Title: Protein abundance in chromosome 8 euploid human lung epithelial cells (rows 1–472 of 7086)

This is the proteome of human lung epithelial cells from an isogenic model of chromosome 8 arm aneuploidy, in which a sister line has lost the short arm (8p). These cells retain an intact chromosome 8 and serve as the reference line. Whole-cell lysates were analysed by label-free data-independent acquisition mass spectrometry.

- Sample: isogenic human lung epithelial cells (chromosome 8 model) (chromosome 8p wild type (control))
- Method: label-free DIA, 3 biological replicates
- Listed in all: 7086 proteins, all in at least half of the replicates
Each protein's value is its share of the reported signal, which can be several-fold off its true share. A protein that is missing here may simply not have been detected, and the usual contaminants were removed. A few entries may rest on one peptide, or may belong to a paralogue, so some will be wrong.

Actin, cytoplasmic 1 (ACTB): 27000 ppm; Histone H2B type 1-K (H2BC12/H2BC12L/H2BC5/…): 17000 ppm; Histone H4 (H4C1): 15000 ppm; Tubulin alpha-1A chain (TUBA1A): 10000 ppm; Elongation factor 1-alpha 1 (EEF1A1): 9300 ppm; Histone H2AX (H2AX): 9000 ppm; Glyceraldehyde-3-phosphate dehydrogenase (GAPDH): 7200 ppm; Protein S100-A6 (S100A6): 6100 ppm; Heat shock protein HSP 90-beta (HSP90AB1): 5400 ppm; Ubiquitin-ribosomal protein eS31 fusion protein (RPS27A): 4900 ppm; Annexin A2 (ANXA2): 4800 ppm; Tubulin beta-4B chain (TUBB4B): 4800 ppm; Histone H3.2 (H3C15): 4700 ppm; 14-3-3 protein beta/alpha (YWHAB): 4600 ppm; Pyruvate kinase PKM (PKM): 4200 ppm; Alpha-enolase (ENO1): 4100 ppm; Heat shock 70 kDa protein 1A (HSPA1A/HSPA1B): 4000 ppm; Nucleophosmin (NPM1): 3700 ppm; Histone H2A type 2-C (H2AC20/H2AC18): 3200 ppm; Cofilin-1 (CFL1): 3200 ppm; Histone H1.2 (H1-2): 3200 ppm; Glutathione S-transferase P (GSTP1): 3000 ppm; Tubulin beta chain (TUBB): 3000 ppm; Tubulin alpha-4A chain (TUBA4A): 3000 ppm; Heat shock cognate 71 kDa protein (HSPA8): 2900 ppm; Annexin A1 (ANXA1): 2900 ppm; Protein S100-A11 (S100A11): 2900 ppm; L-lactate dehydrogenase B chain (LDHB): 2700 ppm.
Profilin-1 (PFN1): 2600 ppm; Keratin, type II cytoskeletal 7 (KRT7): 2600 ppm; 14-3-3 protein sigma (SFN): 2600 ppm; 10 kDa heat shock protein, mitochondrial (HSPE1): 2600 ppm; 60 kDa heat shock protein, mitochondrial (HSPD1): 2500 ppm; Alpha-actinin-1 (ACTN1): 2500 ppm; Transketolase (TKT): 2500 ppm; Heterogeneous nuclear ribonucleoprotein K (HNRNPK): 2400 ppm; L-lactate dehydrogenase A chain (LDHA): 2300 ppm; Triosephosphate isomerase (TPI1): 2300 ppm; Nucleoside diphosphate kinase B (NME2): 2300 ppm; Endoplasmic reticulum chaperone BiP (HSPA5): 2300 ppm; Keratin, type I cytoskeletal 19 (KRT19): 2100 ppm; Peptidyl-prolyl cis-trans isomerase A (PPIA): 2100 ppm; Annexin A5 (ANXA5): 2100 ppm; Thioredoxin (TXN): 2100 ppm; Fructose-bisphosphate aldolase A (ALDOA): 2000 ppm; Amino acid transporter heavy chain SLC3A2 (SLC3A2): 2000 ppm; Phosphoglycerate mutase 1 (PGAM1): 2000 ppm; Phosphoglycerate kinase 1 (PGK1): 2000 ppm; Protein S100-A10 (S100A10): 2000 ppm; Metallothionein-1X (MT1X): 2000 ppm; Heterogeneous nuclear ribonucleoproteins A2/B1 (HNRNPA2B1): 2000 ppm; Small ribosomal subunit protein eS4, X isoform (RPS4X): 1900 ppm; Histone H1.5 (H1-5): 1900 ppm; Heat shock protein beta-1 (HSPB1): 1900 ppm; Elongation factor 2 (EEF2): 1900 ppm; Adenosylhomocysteinase (AHCY): 1900 ppm.
ADP/ATP translocase 2 (SLC25A5): 1900 ppm; 14-3-3 protein epsilon (YWHAE): 1900 ppm; Large ribosomal subunit protein uL4 (RPL4): 1800 ppm; Ubiquitin-like protein ISG15 (ISG15): 1800 ppm; ATP synthase F(1) complex subunit alpha, mitochondrial (ATP5F1A): 1800 ppm; Peroxiredoxin-1 (PRDX1): 1800 ppm; 14-3-3 protein zeta/delta (YWHAZ): 1700 ppm; Plectin (PLEC): 1700 ppm; Heat shock protein HSP 90-alpha (HSP90AA1): 1700 ppm; Large ribosomal subunit protein eL30 (RPL30): 1700 ppm; Large ribosomal subunit protein eL18 (RPL18): 1700 ppm; Heterogeneous nuclear ribonucleoproteins C1/C2 (HNRNPC): 1600 ppm; Peroxiredoxin-5, mitochondrial (PRDX5): 1600 ppm; GTP-binding nuclear protein Ran (RAN): 1600 ppm; Myosin-9 (MYH9): 1600 ppm; Filamin-A (FLNA): 1600 ppm; Neuroblast differentiation-associated protein AHNAK (AHNAK): 1600 ppm; Heterogeneous nuclear ribonucleoprotein A1 (HNRNPA1): 1600 ppm; Exportin-2 (CSE1L): 1600 ppm; Serpin B5 (SERPINB5): 1600 ppm; Malate dehydrogenase, mitochondrial (MDH2): 1500 ppm; Small ribosomal subunit protein eS25 (RPS25): 1500 ppm; Peroxiredoxin-6 (PRDX6): 1500 ppm; Nucleolin (NCL): 1500 ppm; Small ribosomal subunit protein uS5 (RPS2): 1500 ppm; Poly(rC)-binding protein 2 (PCBP2): 1500 ppm; Small ribosomal subunit protein uS2 (RPSA): 1500 ppm; ATP synthase F(1) complex subunit beta, mitochondrial (ATP5F1B): 1500 ppm.
Cleavage stimulation factor subunit 1 (CSTF1): 1400 ppm; Keratin, type I cytoskeletal 18 (KRT18): 1400 ppm; Large neutral amino acids transporter small subunit 1 (SLC7A5): 1400 ppm; Large ribosomal subunit protein uL15 (RPL27A): 1400 ppm; Small ribosomal subunit protein uS13 (RPS18): 1400 ppm; Stress-70 protein, mitochondrial (HSPA9): 1400 ppm; Small ribosomal subunit protein uS3 (RPS3): 1400 ppm; Protein disulfide-isomerase A6 (PDIA6): 1400 ppm; Large ribosomal subunit protein eL6 (RPL6): 1400 ppm; Small ribosomal subunit protein eS10 (RPS10): 1400 ppm; Nuclear factor NF-kappa-B p100 subunit (NFKB2): 1300 ppm; Large ribosomal subunit protein eL13 (RPL13): 1300 ppm; Large ribosomal subunit protein P1 (RPLP1): 1300 ppm; Elongation factor 1-delta (EEF1D): 1300 ppm; Transitional endoplasmic reticulum ATPase (VCP): 1300 ppm; Protein disulfide-isomerase A3 (PDIA3): 1300 ppm; Tropomyosin alpha-4 chain (TPM4): 1300 ppm; Small ribosomal subunit protein eS7 (RPS7): 1300 ppm; Ras-related protein Rab-28 (RAB28): 1300 ppm; Endoplasmin (HSP90B1): 1300 ppm; ATP-binding cassette sub-family B member 6 (ABCB6): 1200 ppm; Small ribosomal subunit protein uS15 (RPS13): 1200 ppm; 14-3-3 protein theta (YWHAQ): 1200 ppm; Eukaryotic initiation factor 4A-I (EIF4A1): 1200 ppm; Stress-induced-phosphoprotein 1 (STIP1): 1200 ppm; Stathmin (STMN1): 1200 ppm; Protein disulfide-isomerase (P4HB): 1200 ppm; Eukaryotic translation initiation factor 5A-1 (EIF5A): 1200 ppm.
Heterogeneous nuclear ribonucleoprotein D0 (HNRNPD): 1200 ppm; Polyadenylate-binding protein 1 (PABPC1): 1100 ppm; Large ribosomal subunit protein eL20 (RPL18A): 1100 ppm; Kinesin-1 heavy chain (KIF5B): 1100 ppm; Small ribosomal subunit protein uS11 (RPS14): 1100 ppm; Calnexin (CANX): 1100 ppm; Large ribosomal subunit protein uL11 (RPL12): 1100 ppm; Creatine kinase U-type, mitochondrial (CKMT1A): 1100 ppm; Probable ATP-dependent RNA helicase DDX5 (DDX5): 1100 ppm; Small ribosomal subunit protein uS7 (RPS5): 1100 ppm; Poly(rC)-binding protein 1 (PCBP1): 1100 ppm; POTE ankyrin domain family member I (POTEI): 1100 ppm; Heterogeneous nuclear ribonucleoprotein U (HNRNPU): 1100 ppm; Large ribosomal subunit protein eL8 (RPL7A): 1100 ppm; Serpin H1 (SERPINH1): 1100 ppm; Peptidyl-prolyl cis-trans isomerase FKBP9 (FKBP9): 1100 ppm; Glutathione S-transferase omega-1 (GSTO1): 1100 ppm; Small ribosomal subunit protein RACK1 (RACK1): 1100 ppm; Serine/arginine-rich splicing factor 1 (SRSF1): 1100 ppm; Protein S100-A2 (S100A2): 1100 ppm; Growth/differentiation factor 15 (GDF15): 1100 ppm; Elongation factor 1-gamma (EEF1G): 1100 ppm; Large ribosomal subunit protein uL29 (RPL35): 1100 ppm; Large ribosomal subunit protein uL24 (RPL26): 1100 ppm; Sodium/potassium-transporting ATPase subunit alpha-1 (ATP1A1): 1100 ppm; Small ribosomal subunit protein eS1 (RPS3A): 1100 ppm; Calmodulin-1 (CALM1/CALM2/CALM3): 1100 ppm; CREB3 regulatory factor (CREBRF): 1100 ppm.
Radixin (RDX): 1100 ppm; Alpha-actinin-4 (ACTN4): 1100 ppm; Rho GDP-dissociation inhibitor 1 (ARHGDIA): 1100 ppm; Small ribosomal subunit protein uS17 (RPS11): 1000 ppm; Plastin-3 (PLS3): 1000 ppm; Myosin-10 (MYH10): 1000 ppm; Chloride intracellular channel protein 1 (CLIC1): 1000 ppm; X-ray repair cross-complementing protein 6 (XRCC6): 1000 ppm; Heat shock 70 kDa protein 4 (HSPA4): 1000 ppm; Calreticulin (CALR): 1000 ppm; Large ribosomal subunit protein uL30 (RPL7): 1000 ppm; Interleukin enhancer-binding factor 2 (ILF2): 1000 ppm; Small ribosomal subunit protein uS9 (RPS16): 1000 ppm; Myosin light polypeptide 6 (MYL6): 1000 ppm; Spliceosome RNA helicase DDX39B (DDX39B): 1000 ppm; Small ribosomal subunit protein eS12 (RPS12): 1000 ppm; Small ribosomal subunit protein eS19 (RPS19): 990 ppm; Small ribosomal subunit protein uS10 (RPS20): 990 ppm; T-complex protein 1 subunit theta (CCT8): 990 ppm; Large ribosomal subunit protein uL3 (RPL3): 980 ppm; Large ribosomal subunit protein eL29 (RPL29): 970 ppm; Large ribosomal subunit protein uL2 (RPL8): 970 ppm; ATP-citrate synthase (ACLY): 960 ppm; Small ribosomal subunit protein uS4 (RPS9): 950 ppm; Large ribosomal subunit protein eL36 (RPL36): 950 ppm; Histone H2B type 1-J (H2BC11/H2BC17/H2BC3/…): 940 ppm; Keratin, type II cytoskeletal 8 (KRT8): 940 ppm; Prostaglandin E synthase 3 (PTGES3): 940 ppm.
Fascin (FSCN1): 940 ppm; Barrier-to-autointegration factor (BANF1): 930 ppm; Large ribosomal subunit protein eL22 (RPL22): 930 ppm; Protein SET (SET): 920 ppm; Elongation factor 1-beta (EEF1B2): 920 ppm; Large ribosomal subunit protein eL27 (RPL27): 920 ppm; Transforming protein RhoA (RHOA): 920 ppm; T-complex protein 1 subunit delta (CCT4): 910 ppm; Eukaryotic translation initiation factor 2 subunit 3 (EIF2S3): 910 ppm; Large ribosomal subunit protein uL22 (RPL17): 910 ppm; Y-box-binding protein 1 (YBX1): 910 ppm; Importin subunit beta-1 (KPNB1): 900 ppm; Bifunctional phosphoribosylaminoimidazole carboxylase/phosphoribosylaminoimidazole succinocarboxamide synthetase (PAICS): 900 ppm; Large ribosomal subunit protein uL10 (RPLP0): 900 ppm; Peptidyl-prolyl cis-trans isomerase B (PPIB): 880 ppm; Large ribosomal subunit protein uL16 (RPL10): 850 ppm; Annexin A3 (ANXA3): 850 ppm; Tubulin beta-2A chain (TUBB2A): 850 ppm; Large ribosomal subunit protein uL14 (RPL23): 850 ppm; 116 kDa U5 small nuclear ribonucleoprotein component (EFTUD2): 850 ppm; Ezrin (EZR): 840 ppm; Parkinson disease protein 7 (PARK7): 840 ppm; Prelamin-A/C (LMNA): 830 ppm; Large ribosomal subunit protein eL19 (RPL19): 830 ppm; Adenylyl cyclase-associated protein 1 (CAP1): 820 ppm; 14-3-3 protein gamma (YWHAG): 810 ppm; Large ribosomal subunit protein uL13 (RPL13A): 810 ppm; Actin, cytoplasmic 2 (ACTG1): 810 ppm.
Programmed cell death protein 10 (PDCD10): 810 ppm; Glutathione peroxidase 1 (GPX1): 800 ppm; Reticulon-4 (RTN4): 800 ppm; Ubiquitin-like modifier-activating enzyme 1 (UBA1): 800 ppm; Solute carrier family 25 member 3 (SLC25A3): 800 ppm; Small ribosomal subunit protein eS8 (RPS8): 800 ppm; Neutral alpha-glucosidase AB (GANAB): 790 ppm; Large ribosomal subunit protein uL1 (RPL10A): 790 ppm; Large ribosomal subunit protein eL15 (RPL15): 780 ppm; Large ribosomal subunit protein uL5 (RPL11): 780 ppm; Small ribosomal subunit protein eS6 (RPS6): 780 ppm; RNA-binding protein Raly (RALY): 780 ppm; T-complex protein 1 subunit gamma (CCT3): 780 ppm; Nascent polypeptide-associated complex subunit alpha, muscle-specific form (NACA): 770 ppm; Polypyrimidine tract-binding protein 1 (PTBP1): 770 ppm; Large ribosomal subunit protein P2 (RPLP2): 770 ppm; Inosine-5'-monophosphate dehydrogenase 2 (IMPDH2): 760 ppm; Large ribosomal subunit protein uL6 (RPL9): 760 ppm; Isocitrate dehydrogenase [NADP], mitochondrial (IDH2): 760 ppm; Large ribosomal subunit protein eL14 (RPL14): 760 ppm; Heterogeneous nuclear ribonucleoprotein H (HNRNPH1): 760 ppm; Small ribosomal subunit protein uS8 (RPS15A): 760 ppm; Heterogeneous nuclear ribonucleoprotein Q (SYNCRIP): 760 ppm; Core histone macro-H2A.1 (MACROH2A1): 750 ppm; ADP-ribosylation factor 1 (ARF1): 750 ppm; Large ribosomal subunit protein eL32 (RPL32): 750 ppm; Large ribosomal subunit protein uL23 (RPL23A): 750 ppm; N-formyl peptide receptor 2 (FPR2): 750 ppm.
High mobility group protein HMG-I/HMG-Y (HMGA1): 750 ppm; Cytosolic acyl coenzyme A thioester hydrolase (ACOT7): 740 ppm; DNA topoisomerase 1 (TOP1): 740 ppm; Small ribosomal subunit protein uS12 (RPS23): 740 ppm; Filamin-B (FLNB): 730 ppm; SERPINE1 mRNA-binding protein 1 (SERBP1): 730 ppm; Cathepsin D (CTSD): 730 ppm; Transcription intermediary factor 1-beta (TRIM28): 730 ppm; Thioredoxin domain-containing protein 17 (TXNDC17): 730 ppm; Eukaryotic translation initiation factor 2 subunit 1 (EIF2S1): 720 ppm; Ras-related protein Rab-1B (RAB1B): 710 ppm; Splicing factor, proline- and glutamine-rich (SFPQ): 710 ppm; Ubiquitin-like FUBI-ribosomal protein eS30 fusion protein (FAU): 710 ppm; Serine/arginine-rich splicing factor 3 (SRSF3): 710 ppm; DNA-dependent protein kinase catalytic subunit (PRKDC): 700 ppm; Fatty acid-binding protein 5 (FABP5): 700 ppm; Glycogen phosphorylase, muscle form (PYGM): 700 ppm; Eukaryotic translation initiation factor 4B (EIF4B): 690 ppm; Heterogeneous nuclear ribonucleoprotein M (HNRNPM): 690 ppm; Glucose-6-phosphate 1-dehydrogenase (G6PD): 690 ppm; Ras-related C3 botulinum toxin substrate 1 (RAC1): 680 ppm; Clathrin heavy chain 1 (CLTC): 680 ppm; Myosin-14 (MYH14): 680 ppm; ATP-dependent RNA helicase A (DHX9): 680 ppm; Aspartate aminotransferase, mitochondrial (GOT2): 680 ppm; Large ribosomal subunit protein eL28 (RPL28): 680 ppm; Large ribosomal subunit protein eL31 (RPL31): 680 ppm; Transgelin-2 (TAGLN2): 680 ppm.
Small nuclear ribonucleoprotein-associated proteins B and B' (SNRPB): 680 ppm; Leucine-rich repeat-containing protein 59 (LRRC59): 680 ppm; TATA-binding protein-associated factor 2N (TAF15): 670 ppm; D-dopachrome decarboxylase (DDT): 670 ppm; Putative small nuclear ribonucleoprotein G-like protein 15 (SNRPGP15/SNRPG): 660 ppm; Proliferation-associated protein 2G4 (PA2G4): 660 ppm; Protein S100-A14 (S100A14): 660 ppm; Peptidyl-prolyl cis-trans isomerase FKBP5 (FKBP5): 660 ppm; Fatty acid synthase (FASN): 660 ppm; Fibrosin-1-like protein (FBRSL1): 650 ppm; Peptidyl-prolyl cis-trans isomerase FKBP4 (FKBP4): 650 ppm; Large ribosomal subunit protein eL38 (RPL38): 650 ppm; WD repeat-containing protein 1 (WDR1): 650 ppm; Small nuclear ribonucleoprotein Sm D2 (SNRPD2): 650 ppm; Elongation factor Tu, mitochondrial (TUFM): 640 ppm; D-3-phosphoglycerate dehydrogenase (PHGDH): 640 ppm; Small ribosomal subunit protein eS26 (RPS26): 640 ppm; Serine/arginine-rich splicing factor 2 (SRSF2): 640 ppm; Deoxycytidine kinase (DCK): 640 ppm; Acidic leucine-rich nuclear phosphoprotein 32 family member A (ANP32A): 640 ppm; Non-selective voltage-gated ion channel VDAC1 (VDAC1): 630 ppm; Large ribosomal subunit protein eL33 (RPL35A): 630 ppm; Lactoylglutathione lyase (GLO1): 630 ppm; Glucose-6-phosphate isomerase (GPI): 630 ppm; Cytochrome c (CYCS): 630 ppm; Interleukin enhancer-binding factor 3 (ILF3): 630 ppm; Eukaryotic translation initiation factor 4 gamma 1 (EIF4G1): 630 ppm; Basigin (BSG): 620 ppm.
Matrin-3 (MATR3): 620 ppm; F-actin-capping protein subunit beta (CAPZB): 620 ppm; Guanine nucleotide-binding protein G(I)/G(S)/G(T) subunit beta-1 (GNB1): 620 ppm; Myosin regulatory light chain 12B (MYL12B/MYL12A): 620 ppm; Ras GTPase-activating-like protein IQGAP1 (IQGAP1): 620 ppm; Small ribosomal subunit protein eS21 (RPS21): 620 ppm; Eukaryotic translation initiation factor 3 subunit A (EIF3A): 620 ppm; Clathrin heavy chain 2 (CLTCL1): 620 ppm; Ubiquitin-conjugating enzyme E2 variant 1 (UBE2V1): 620 ppm; Transaldolase (TALDO1): 620 ppm; Proteasome subunit alpha type-1 (PSMA1): 610 ppm; REST corepressor 1 (RCOR1): 610 ppm; Serine/threonine-protein phosphatase PP1-alpha catalytic subunit (PPP1CA): 610 ppm; Cytochrome c oxidase subunit 2 (MT-CO2): 610 ppm; Heterogeneous nuclear ribonucleoprotein D-like (HNRNPDL): 610 ppm; Non-POU domain-containing octamer-binding protein (NONO): 610 ppm; Arginine--tRNA ligase, cytoplasmic (RARS1): 610 ppm; Malate dehydrogenase, cytoplasmic (MDH1): 610 ppm; Peroxiredoxin-2 (PRDX2): 610 ppm; Prohibitin-2 (PHB2): 600 ppm; Ubiquitin-conjugating enzyme E2 N (UBE2N): 600 ppm; Moesin (MSN): 600 ppm; Helicase SRCAP (SRCAP): 590 ppm; Nucleobindin-1 (NUCB1): 590 ppm; Inorganic pyrophosphatase (PPA1): 590 ppm; Cytochrome c oxidase subunit 5A, mitochondrial (COX5A): 590 ppm; Asparagine--tRNA ligase, cytoplasmic (NARS1): 580 ppm; Adenine phosphoribosyltransferase (APRT): 580 ppm.
Gamma-crystallin C (CRYGC/CRYGB/CRYGA): 580 ppm; Ubiquitin thioesterase OTUB1 (OTUB1): 580 ppm; Galectin-1 (LGALS1): 580 ppm; Spermidine synthase (SRM): 570 ppm; RNA-binding motif protein, X chromosome (RBMX): 570 ppm; Mitochondrial import receptor subunit TOM22 homolog (TOMM22): 570 ppm; Bifunctional purine biosynthesis protein ATIC (ATIC): 570 ppm; Hsc70-interacting protein (ST13): 570 ppm; Eukaryotic translation initiation factor 3 subunit C (EIF3C): 570 ppm; Eukaryotic translation initiation factor 4H (EIF4H): 570 ppm; Elongin-B (ELOB): 570 ppm; Cullin-associated NEDD8-dissociated protein 1 (CAND1): 570 ppm; Large ribosomal subunit protein eL34 (RPL34): 570 ppm; Small ribosomal subunit protein eS24 (RPS24): 560 ppm; Heterogeneous nuclear ribonucleoprotein L-like (HNRNPLL): 560 ppm; Integrin beta-4 (ITGB4): 560 ppm; Far upstream element-binding protein 2 (KHSRP): 560 ppm; Far upstream element-binding protein 1 (FUBP1): 560 ppm; Proteasome activator complex subunit 1 (PSME1): 560 ppm; Prothymosin alpha (PTMA): 550 ppm; C-1-tetrahydrofolate synthase, cytoplasmic (MTHFD1): 550 ppm; Tubulin beta-6 chain (TUBB6): 550 ppm; Stomatin-like protein 2, mitochondrial (STOML2): 550 ppm; Histone H2A type 2-B (H2AC21): 550 ppm; Lamin-B2 (LMNB2): 550 ppm; Tropomyosin alpha-3 chain (TPM3): 550 ppm; ADP-ribosylation factor 4 (ARF4): 540 ppm; Large ribosomal subunit protein uL18 (RPL5): 540 ppm.
Septin-9 (SEPTIN9): 540 ppm; Putative heat shock protein HSP 90-beta 4 (HSP90AB4P): 540 ppm; Histone H2A.Z (H2AZ1/H2AZ2): 540 ppm; MAPK-interacting and spindle-stabilizing protein-like (MAPK1IP1L): 540 ppm; Ras GTPase-activating protein-binding protein 1 (G3BP1): 540 ppm; Src substrate cortactin (CTTN): 540 ppm; Nucleolar RNA helicase 2 (DDX21): 530 ppm; Cerebellin-4 (CBLN4): 530 ppm; Probable U3 small nucleolar RNA-associated protein 11 (UTP11): 530 ppm; Serine/threonine-protein phosphatase 2A catalytic subunit beta isoform (PPP2CB): 530 ppm; Gelsolin (GSN): 530 ppm; Serine/arginine-rich splicing factor 7 (SRSF7): 530 ppm; Acidic leucine-rich nuclear phosphoprotein 32 family member B (ANP32B): 520 ppm; Ribonuclease inhibitor (RNH1): 520 ppm; Complement component 1 Q subcomponent-binding protein, mitochondrial (C1QBP): 520 ppm; Ribosomal L1 domain-containing protein 1 (RSL1D1): 520 ppm; Lysosome-associated membrane glycoprotein 2 (LAMP2): 520 ppm; Nucleoside diphosphate kinase A (NME1): 520 ppm; Activated RNA polymerase II transcriptional coactivator p15 (SUB1): 520 ppm; Calpastatin (CAST): 520 ppm; Serine hydroxymethyltransferase, mitochondrial (SHMT2): 510 ppm; 6-phosphogluconate dehydrogenase, decarboxylating (PGD): 510 ppm; Ras-related protein Rab-7a (RAB7A): 510 ppm; Pre-mRNA-processing factor 19 (PRPF19): 510 ppm; Proteasome subunit beta type-2 (PSMB2): 510 ppm; Heterogeneous nuclear ribonucleoprotein A/B (HNRNPAB): 510 ppm; Cytochrome c oxidase subunit 4 isoform 1, mitochondrial (COX4I1): 510 ppm; F-actin-capping protein subunit alpha-1 (CAPZA1): 510 ppm.
Importin-5 (IPO5): 510 ppm; Aspartate--tRNA ligase, cytoplasmic (DARS1): 500 ppm; Eukaryotic translation initiation factor 2 subunit 2 (EIF2S2): 500 ppm; Prohibitin 1 (PHB1): 500 ppm; S-formylglutathione hydrolase (ESD): 500 ppm; Macrophage migration inhibitory factor (MIF): 500 ppm; Adenylate kinase 2, mitochondrial (AK2): 500 ppm; Asparagine synthetase [glutamine-hydrolyzing] (ASNS): 500 ppm; T-complex protein 1 subunit beta (CCT2): 500 ppm; Small nuclear ribonucleoprotein Sm D3 (SNRPD3): 500 ppm; Trifunctional purine biosynthetic protein adenosine-3 (GART): 500 ppm; Lysine--tRNA ligase (KARS1): 490 ppm; Prostaglandin E synthase (PTGES): 490 ppm; Copine-1 (CPNE1): 490 ppm; Fructose-bisphosphate aldolase C (ALDOC): 490 ppm; RNA-binding protein EWS (EWSR1): 490 ppm; Serine/threonine-protein kinase VRK1 (VRK1): 490 ppm; S-phase kinase-associated protein 1 (SKP1): 490 ppm; Dolichyl-diphosphooligosaccharide--protein glycosyltransferase subunit 1 (RPN1): 490 ppm; ADP/ATP translocase 1 (SLC25A4): 490 ppm; Sulfide:quinone oxidoreductase, mitochondrial (SQOR): 490 ppm; Glutathione synthetase (GSS): 490 ppm; Carbonyl reductase [NADPH] 1 (CBR1): 490 ppm; Myosin-11 (MYH11): 490 ppm; Single-stranded DNA-binding protein, mitochondrial (SSBP1): 480 ppm; Heterogeneous nuclear ribonucleoprotein A3 (HNRNPA3): 480 ppm; Ras-related protein Rab-6A (RAB6A): 480 ppm; Small ribosomal subunit protein eS17 (RPS17): 480 ppm.
NHP2-like protein 1 (SNU13): 480 ppm; Signal transducer and activator of transcription 1-alpha/beta (STAT1): 480 ppm; Citrate synthase, mitochondrial (CS): 470 ppm; DNA replication licensing factor MCM3 (MCM3): 470 ppm; Transforming growth factor-beta-induced protein ig-h3 (TGFBI): 470 ppm; Protein disulfide-isomerase A4 (PDIA4): 470 ppm; Actin-related protein 2/3 complex subunit 4 (ARPC4): 470 ppm; Glucosidase 2 subunit beta (PRKCSH): 470 ppm; 26S proteasome regulatory subunit 7 (PSMC2): 470 ppm; Proteasome subunit alpha type-6 (PSMA6): 470 ppm; Eukaryotic translation initiation factor 6 (EIF6): 470 ppm; Nuclear migration protein nudC (NUDC): 470 ppm; Thioredoxin-dependent peroxide reductase, mitochondrial (PRDX3): 460 ppm; Translationally-controlled tumor protein (TPT1): 460 ppm; HLA class I histocompatibility antigen, A alpha chain (HLA-A): 460 ppm; Cytochrome P450 11B2, mitochondrial (CYP11B2): 460 ppm; Lamina-associated polypeptide 2, isoform alpha (TMPO): 460 ppm; Sarcoplasmic/endoplasmic reticulum calcium ATPase 2 (ATP2A2): 450 ppm; Protein arginine N-methyltransferase 1 (PRMT1): 450 ppm; Surfeit locus protein 4 (SURF4): 450 ppm; Large ribosomal subunit protein eL24 (RPL24): 450 ppm; Cystatin-B (CSTB): 450 ppm; Signal peptide peptidase (HM13): 450 ppm; Heat shock protein 75 kDa, mitochondrial (TRAP1): 450 ppm; Prosaposin (PSAP): 450 ppm; Heat shock protein 105 kDa (HSPH1): 450 ppm; Eukaryotic peptide chain release factor subunit 1 (ETF1): 440 ppm; Staphylococcal nuclease domain-containing protein 1 (SND1): 440 ppm.
MICOS complex subunit MIC60 (IMMT): 440 ppm; Coactosin-like protein (COTL1): 440 ppm; Tubulin-specific chaperone A (TBCA): 440 ppm; Proteasome subunit alpha type-4 (PSMA4): 440 ppm; 14-3-3 protein eta (YWHAH): 440 ppm; Non-selective voltage-gated ion channel VDAC2 (VDAC2): 440 ppm; Jupiter microtubule associated homolog 2 (JPT2): 440 ppm; SH3 domain-binding protein 4 (SH3BP4): 440 ppm; X-ray repair cross-complementing protein 5 (XRCC5): 440 ppm; Glycogen phosphorylase, brain form (PYGB): 440 ppm; Nicotinamide phosphoribosyltransferase (NAMPT): 430 ppm; N-acetylneuraminate-9-phosphate synthase (NANS): 430 ppm; Myosin regulatory light polypeptide 9 (MYL9): 430 ppm; Ran-specific GTPase-activating protein (RANBP1): 430 ppm; UV excision repair protein RAD23 homolog B (RAD23B): 430 ppm; Rhotekin (RTKN): 430 ppm; Ras-related protein Rab-11B (RAB11B): 430 ppm; Lamin-B1 (LMNB1): 430 ppm; Small COPII coat GTPase SAR1A (SAR1A): 430 ppm; Ubiquitin-conjugating enzyme E2 K (UBE2K): 430 ppm; Multifunctional protein CAD (CAD): 430 ppm; GMP synthase [glutamine-hydrolyzing] (GMPS): 430 ppm; Double-stranded RNA-binding protein Staufen homolog 1 (STAU1): 420 ppm; U1 small nuclear ribonucleoprotein 70 kDa (SNRNP70): 420 ppm; Splicing factor 3B subunit 2 (SF3B2): 420 ppm; DNA repair nuclease/redox regulator APEX1 (APEX1): 420 ppm; Rab GDP dissociation inhibitor beta (GDI2): 420 ppm; Annexin A8-like protein 1 (ANXA8L1): 410 ppm.
Aspartate aminotransferase, cytoplasmic (GOT1): 410 ppm; Plasminogen activator inhibitor 2 (SERPINB2): 410 ppm; Endoplasmic reticulum resident protein 44 (ERP44): 410 ppm; PDZ and LIM domain protein 7 (PDLIM7): 410 ppm; T-complex protein 1 subunit eta (CCT7): 410 ppm; Calpain-1 catalytic subunit (CAPN1): 410 ppm; Proteasome subunit beta type-6 (PSMB6): 410 ppm; Nucleosome assembly protein 1-like 4 (NAP1L4): 410 ppm; Cytochrome c oxidase subunit 5B, mitochondrial (COX5B): 410 ppm; Adenosine 5'-monophosphoramidase HINT1 (HINT1): 410 ppm; SH3 domain-binding glutamic acid-rich-like protein 3 (SH3BGRL3): 410 ppm; Low molecular weight phosphotyrosine protein phosphatase (ACP1): 410 ppm; Ras-related protein Rab-5C (RAB5C): 410 ppm; Splicing factor U2AF 65 kDa subunit (U2AF2): 410 ppm; High mobility group protein B1 (HMGB1): 410 ppm; Nucleosome assembly protein 1-like 1 (NAP1L1): 410 ppm; Vacuolar protein sorting-associated protein VTA1 homolog (VTA1): 410 ppm; Proteasome subunit alpha type-7 (PSMA7): 410 ppm; Cathepsin B (CTSB): 410 ppm; Microtubule-associated protein RP/EB family member 1 (MAPRE1): 410 ppm; B-cell receptor-associated protein 31 (BCAP31): 410 ppm; Activator of 90 kDa heat shock protein ATPase homolog 1 (AHSA1): 400 ppm; Heterogeneous nuclear ribonucleoprotein U-like protein 2 (HNRNPUL2): 400 ppm; ATPase family AAA domain-containing protein 3A (ATAD3A): 400 ppm.

Actin, core histones, tubulin, elongation factor 1-alpha and GAPDH lead the list, as expected for a proliferating cell line. Keratins 7 and 19, annexins and S100 proteins point to an epithelial origin. Glycolytic enzymes are prominent, among them pyruvate kinase, enolase, lactate dehydrogenase and aldolase.